## Cricetulus griseus Protein arginine N-methyltransferase 3 (I79_008810)

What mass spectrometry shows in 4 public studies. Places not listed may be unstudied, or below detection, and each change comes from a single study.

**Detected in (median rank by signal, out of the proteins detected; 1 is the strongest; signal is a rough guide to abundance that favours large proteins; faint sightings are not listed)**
  CHO-K1 cells [no. 1800 of 4400 (3 studies, 1600 to 2100)]
  CHO-K1GS cells [no. 2200 of 4700 (1 study)]

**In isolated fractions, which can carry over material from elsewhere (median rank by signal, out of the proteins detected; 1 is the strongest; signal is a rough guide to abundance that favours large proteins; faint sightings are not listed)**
  CHO cells, subcellular fractions pooled [no. 1400 of 4600 (1 study)]